== Immunoglobulin lambda-like polypeptide 5 (IGLL5), Homo sapiens [B9A064] ==

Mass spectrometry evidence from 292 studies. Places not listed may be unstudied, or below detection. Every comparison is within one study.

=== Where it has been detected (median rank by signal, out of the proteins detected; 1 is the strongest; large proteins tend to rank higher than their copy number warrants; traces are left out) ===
- bronchoalveolar lavage fluid (Homo sapiens with Severe acute respiratory syndrome coronavirus 2) — #2 of 720 (1 study)
- blood plasma (Homo sapiens with Severe acute respiratory syndrome coronavirus 2) — #3 of 290 (1 study)
- tear fluid — #19 of 2700 (6 studies, 5 to 36)
- drain fluid — #16 of 1500 (1 study)
- OPM-2 cells — #41 of 8100 (1 study)
- urinary bladder — #38 of 4600 (1 study)
- gingival crevicular fluid (Homo sapiens with microbial community) — #30 of 2500 (1 study)
- gingival crevicular fluid — #19 of 880 (1 study)
- MM.1S cells — #50 of 5400 (3 studies, 20 to 130)
- aqueous humor — #21 of 840 (4 studies, 11 to 150)
- mural thrombus — #32 of 1700 (1 study)
- olfactory mucosa — #46 of 3300 (1 study)
- sonicate fluid — #44 of 2700 (1 study)
- urine — #29 of 1100 (7 studies, 14 to 61)
- bronchoalveolar lavage fluid — #38 of 1800 (5 studies, 10 to 830)
- ocular surface — #38 of 1600 (1 study)
- blood serum — #17 of 310 (21 studies, middle half 12 to 27)
- tonsil — #47 of 2200 (1 study)
- amniotic fluid — #42 of 1700 (2 studies, 31 to 54)
- uterine fluid — #52 of 2400 (1 study)
- blood plasma — #21 of 350 (42 studies, middle half 13 to 29)
- synovial fluid — #25 of 490 (1 study)
- aortic valve — #75 of 3800 (1 study)
- lung tumor — #110 of 6600 (3 studies, 81 to 1700)
- bile duct — #74 of 2800 (2 studies, 66 to 81)
- vertebral bone marrow — #42 of 760 (1 study)
- gingiva — #62 of 1400 (1 study)
- oral squamous cell carcinoma — #110 of 4600 (1 study)
- carotid atherosclerotic plaque — #120 of 4400 (1 study)
- mitral valve — #100 of 3000 (1 study)
- pancreatic stroma — #160 of 5300 (1 study)
- left atrium — #170 of 5300 (1 study)
- right atrium — #180 of 5300 (1 study)
- ovarian tumor — #230 of 8100 (2 studies, 89 to 380)
- appendix — #120 of 2000 (1 study)
- skin — #160 of 3400 (7 studies, 42 to 590)
- nasal secretions — #100 of 1400 (1 study)
- tooth dentine — #31 of 120 (1 study)
- meninges — #160 of 3100 (1 study)
- adrenal gland — #240 of 6300 (3 studies, 210 to 1400)
- infrarenal aorta — #150 of 2300 (1 study)
- thoracic aorta — #280 of 6800 (1 study)
- stool — #67 of 370 (1 study)
- ovary — #210 of 3600 (2 studies, 31 to 390)
- embryo — #120 of 1200 (1 study)
- fibroblastic foci — #190 of 2700 (1 study)
- subcutaneous adipose tissue — #270 of 4800 (2 studies, 210 to 320)
- ovarian carcinoma — #260 of 4400 (1 study)
- seminal vesicle — #170 of 1800 (1 study)
- blood — #110 of 710 (3 studies, 32 to 320)
- anus — #210 of 2600 (1 study)
- skull — #270 of 4200 (2 studies, 100 to 440)
- vitreous humor — #110 of 590 (2 studies, 100 to 110)
- stratum corneum — #270 of 3500 (1 study)
- tumor — #390 of 6200 (1 study)
- lung — #280 of 3100 (7 studies, 130 to 1100)
- epithelium overlying fibroblastic foci — #270 of 2500 (1 study)
- placenta — #270 of 2500 (1 study)
- vertebra — #420 of 5700 (1 study)
- skull bone marrow — #400 of 4300 (1 study)
- honeycomb cyst airway — #370 of 3500 (1 study)
- breast — #220 of 1200 (3 studies, 170 to 330)
- thyroid — #310 of 2100 (2 studies, 200 to 420)
- LP-1 cells — #630 of 8100 (1 study)
- mammary gland — #220 of 950 (1 study)
- left ventricle — #560 of 6100 (2 studies, 330 to 780)
- maternal-fetal contact region — #250 of 1200 (1 study)
- colon goblet cells — #620 of 6800 (1 study)
- exocrine pancreas parenchyma — #580 of 5900 (1 study)
- endometrium — #500 of 4000 (1 study)
- rectal cancer — #510 of 4000 (1 study)
- pelvis — #610 of 5400 (1 study)
- pleura — #630 of 5500 (1 study)
- trigeminal ganglion — #420 of 2300 (1 study)
- uterosacral ligament — #270 of 870 (1 study)
- alveoli — #350 of 1400 (1 study)
- vertebra bone marrow — #710 of 5400 (1 study)
- type 2 skeletal muscle fibers — #450 of 1900 (1 study)
- myocardium — #550 of 2800 (1 study)
- skeletal muscle — #580 of 2700 (9 studies, middle half 310 to 780)
- brain — #840 of 5700 (2 studies, 700 to 980)
- type 1 skeletal muscle fibers — #490 of 1900 (1 study)
- esophagus — #760 of 4600 (2 studies, 470 to 1100)
- platelets — #600 of 2800 (2 studies, 500 to 700)
- heart — #630 of 3100 (2 studies, 310 to 950)
- kidney tubules — #800 of 5000 (1 study)
- pancreatic neuroendocrine neoplasm — #970 of 7000 (1 study)
- 3D bone model — #680 of 3300 (1 study)
- endometrial organoids — #390 of 1100 (1 study)
- bone marrow plasma cells — #760 of 3900 (1 study)
- melanoma — #1100 of 6100 (2 studies, 410 to 1900)
- Burkitt lymphoma tumor — #1100 of 4900 (1 study)
- prefrontal cortex — #1100 of 5100 (2 studies, 550 to 1700)
- white matter — #1300 of 6900 (1 study)
- colorectal tumor — #1400 of 8000 (2 studies, 86 to 2800)
- synovial membrane — #1300 of 7000 (1 study)
- olfactory bulb — #1000 of 3300 (1 study)
- pelvis bone marrow — #1300 of 5500 (1 study)
- small airway — #910 of 2600 (1 study)
- cerebellum — #1100 of 3800 (2 studies, 950 to 1300)
- frontal cortex — #1200 of 4100 (3 studies, 550 to 1300)
- temporal lobe — #1100 of 3800 (1 study)
- liver — #1300 of 4600 (11 studies, middle half 350 to 1900)
- brainstem — #1200 of 4000 (1 study)
- colon organoids — #1800 of 7500 (1 study)
- retina — #1400 of 4100 (2 studies, 560 to 2200)
- dermal fibroblasts — #1600 of 5700 (3 studies, 1300 to 2400)
- heart left ventricle — #1200 of 3100 (3 studies, 240 to 1600)
- skin tumor — #1900 of 6500 (1 study)
- premotor cortex — #1500 of 3700 (1 study)
- intermediate monocytes — #1700 of 4100 (1 study)
- colorectal adenoma — #2000 of 5200 (2 studies, 480 to 3500)
- neutrophils — #1500 of 2900 (1 study)
- cartilage chondrocytes — #1600 of 3100 (1 study)
- prostate — #2000 of 4700 (2 studies, 160 to 3900)
- synovial fibroblasts — #1400 of 2200 (1 study)
- cerebral cortex — #2400 of 6100 (2 studies, 980 to 3800)
- pancreas — #1800 of 3300 (2 studies, 100 to 3400)
- internal thoracic artery endothelial cells — #1700 of 3000 (1 study)
- coronary artery endothelial cells — #1800 of 3100 (1 study)
- tumor-associated macrophages — #2300 of 4700 (2 studies, 1600 to 3000)
- blood neutrophils — #1800 of 2800 (3 studies, 500 to 2500)
- CD4+CCR6+ T cells — #2500 of 5000 (1 study)
- PC-3 cells — #2800 of 5200 (2 studies, 1500 to 4000)
- medulloblastoma — #3400 of 7200 (1 study)
- iPSC-derived astrocytes (Homo sapiens with JC polyomavirus) — #3700 of 7600 (1 study)
- HUVEC — #4200 of 7900 (2 studies, 4200 to 4300)

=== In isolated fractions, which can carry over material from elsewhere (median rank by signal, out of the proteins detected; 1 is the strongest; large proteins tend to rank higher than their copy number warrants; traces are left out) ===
- saliva, extracellular vesicles — #15 of 660 (3 studies, 5 to 82)
- PC-3 cells, extracellular vesicles — #65 of 3600 (1 study)
- blood serum, extracellular vesicles (Homo sapiens with Mycobacterium tuberculosis) — #25 of 390 (1 study)
- urine, light chain extract — #19 of 160 (1 study)
- blood serum, extracellular vesicles — #30 of 370 (1 study)
- blood plasma, extracellular vesicles — #47 of 790 (8 studies, middle half 21 to 91)
- appendix, lysosome-enriched fraction — #84 of 2100 (1 study)
- cerebrospinal fluid, bead-enriched fraction — #73 of 880 (1 study)
- blood plasma, bead-enriched proteins — #41 of 240 (1 study)
- C91/PL cells, virions (Homo sapiens with Human T-lymphotropic virus 1) — #120 of 2100 (1 study)
- urine, extracellular vesicles — #120 of 1700 (7 studies, 11 to 290)
- JEG-3 cells, extracellular vesicles — #120 of 1600 (1 study)
- blood plasma, depleted of abundant proteins — #90 of 840 (11 studies, middle half 46 to 120)
- HBEC34-KT cells, culture medium — #260 of 5000 (1 study)
- HBEC3-KT cells, culture medium — #81 of 460 (1 study)
- breast milk, milk serum — #54 of 200 (1 study)
- salivary pellicle, 3-min pellicle — #89 of 470 (1 study)
- keratinocytes, culture medium — #160 of 1200 (1 study)
- salivary pellicle, pellicle — #100 of 430 (1 study)
- endometrial tumor, extracellular vesicles — #160 of 900 (1 study)
- gastric mucus, mucus — #160 of 970 (1 study)
- blood serum, depleted of abundant proteins — #150 of 740 (5 studies, 24 to 270)
- engineered vascular tissue, ECM-enriched extract (guanidine) — #510 of 7800 (1 study)
- LNCaP cells, extracellular vesicles — #370 of 3800 (1 study)
- primary NK cells, extracellular vesicles — #250 of 1700 (1 study)
- liver, low-speed pellet — #370 of 3600 (1 study)
- wound fluid, peptide fraction (<30 kDa filtrate) — #210 of 840 (1 study)
- liver, microsomes — #440 of 3800 (1 study)
- mesenchymal stromal cells, extracellular vesicles — #340 of 2200 (1 study)
- brain microvascular endothelial cells, extracellular vesicles — #290 of 1500 (1 study)
- MM.1S cells, cell surface — #420 of 2900 (1 study)
- MRC-5 cells, extracellular vesicles — #220 of 830 (1 study)
- spinal microtissues, culture medium — #240 of 830 (1 study)
- 3D bone model, culture medium — #400 of 2300 (1 study)
- JEG-3 cells, extracellular vesicles (Homo sapiens with Zika virus) — #420 of 1600 (1 study)
- amniotic fluid, extracellular vesicles — #750 of 3400 (1 study)
- MCF7 cells, extracellular vesicles — #690 of 2600 (1 study)
- MOLM-14 cells, extracellular vesicles — #720 of 2800 (1 study)
- angular gyrus, sarkosyl-insoluble fraction — #910 of 4000 (1 study)
- white matter, extracellular vesicles — #920 of 3500 (1 study)
- retina, lysis buffer extract — #1100 of 4400 (1 study)
- engineered vascular tissue, soluble extract — #2300 of 8100 (1 study)

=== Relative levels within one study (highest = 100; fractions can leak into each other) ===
- TANOUE cells 100, COG-LL-317 cells 37, MOLT-4 cells 34, Jurkat cells 28, down to COG-LL-319h cells 5
- white adipose tissue 100, stromal vascular fraction 52, adipocytes 4
- fractions of MDA-MB-231 cells: large extracellular vesicles 100, small extracellular vesicles 22, motile vesicles 9, blebbisomes 3

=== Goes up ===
- EBV infection (14 days) vs uninfected [primary B cells isolated from human peripheral blood and cultured]: 2.7x (n=3)
- EBV infection (28 days) vs uninfected [primary B cells isolated from human peripheral blood and cultured]: 3.1x (n=3)
- serum vs plasma [blood serum from human donors vs blood plasma from human donors]: 2x (n=72)
- inflamed Crohn's disease vs non-IBD control [colon mucosa from surgical resections of humans]: 2.8x (n=8)
- Barrett's esophagus vs normal esophagus [esophageal biopsies from humans]: 2.1x (n=5)
- non-peripartum cardiomyopathy vs healthy donors [left ventricular myocardium of adult women]: 2.7x (n=4)
- aneurysm tissue without thrombus vs control aorta [infrarenal abdominal aorta tissue from human adults]: 2.5x (n=5)
- pitavastatin (24 h) vs DMSO, in LacZ-expressing cells [chronically BRAF-inhibitor adapted human K029A melanoma cells]: 1.5x (n=3)
- autoimmune hepatitis vs metabolic dysfunction-associated steatotic liver disease [liver tissue of adults]: 1.7x (n=15)
- HSV-2 infection (16 h) vs mock infection [monocyte-derived mature dendritic cells generated in culture from human blood]: quantified only in HSV-2 16 h (n=3)
- BCL2 inhibitor (72 h) vs DMSO [human high-grade serous ovarian cancer cells]: 2.9x (n=3)
- 10 µM TBBPA vs DMSO (8 days) [in vitro differentiated human SGBS adipocytes]: 2x (n=4)
- hypoxia vs normoxia, both at pH 6.4 [human SW1222 colorectal cancer cells]: 1.7x (n=3)
- PMA (24 h) vs untreated [human wild-type THP-1 cells]: 3.3x (n=4)
- CKD stage 3 vs healthy controls [urine of adult people]: 7.2x (n=6)
- CKD stage 5 vs healthy controls [urine of adult people]: 8.9x (n=6)
- CKD stage 5 vs CKD stage 1 [urine of adult people]: 3.1x (n=9)
- Crohn's disease vs healthy controls [urine of human adults]: 1.9x (n=50)
- recipients 4 weeks after transplantation vs donors before transplantation [urine of people in living kidney transplantation]: 4.2x (n=23)
- recipients 1 year after transplantation vs donors before transplantation [urine of people in living kidney transplantation]: 4.6x (n=4)

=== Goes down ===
- adrenocortical tumour vs normal adrenal tissue [adrenal gland tissue from children]: 1.8x (n=32)
- 7 days storage vs immediate processing, citrate tube [large extracellular vesicles isolated from blood plasma of healthy adults]: 5.4x (n=3)
- 4 months after COVID-19 vs acute phase [serum from human adults depleted of abundant proteins]: 1.7x (n=16)
- formalin-fixed paraffin-embedded vs fresh frozen preservation [WHO grade I meningioma tumour tissue from patients]: 2.2x (n=8)
- dexamethasone plus spironolactone 10 µM vs solvent control [human MM1.S multiple myeloma cells]: 2.4x (n=4)
- dexamethasone plus spironolactone 10 µM vs dexamethasone alone [human MM1.S multiple myeloma cells]: 1.7x (n=4)

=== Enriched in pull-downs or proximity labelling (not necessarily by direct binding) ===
- streptolysin O pull-down vs GFP alone, undiluted plasma [Strep-Tactin pull-downs from pooled human blood plasma]: 20x (n=3, technical repeats)
- C5a peptidase pull-down vs GFP alone, undiluted plasma [Strep-Tactin pull-downs from pooled human blood plasma]: 15x (n=3, technical repeats)
- streptolysin O pull-down vs GFP alone, plasma diluted to 50% [Strep-Tactin pull-downs from pooled human blood plasma]: 15x (n=3, technical repeats)
- C5a peptidase pull-down vs GFP alone, plasma diluted to 50% [Strep-Tactin pull-downs from pooled human blood plasma]: 9.8x (n=3, technical repeats)
- guanidine-extracted ECM-enriched fraction vs tissue lysis buffer soluble fraction [engineered vascular tissues (fibrin-based 3D hydrogels) from primary human aortic smooth muscle cells, deglycosylated]: 6.8x (n=7)

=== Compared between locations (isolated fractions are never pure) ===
- primary adipocytes vs stromal vascular fraction [Homo sapiens]: 13x lower (n=7)
- cerebrospinal fluid vs blood plasma, medulloblastoma patients [Homo sapiens extracellular vesicles]: 2.9x lower (n=3)
- MoVes vs small EVs [extracellular vesicles from human MDA-MB-231 breast cancer cells]: 2.5x lower (n=3)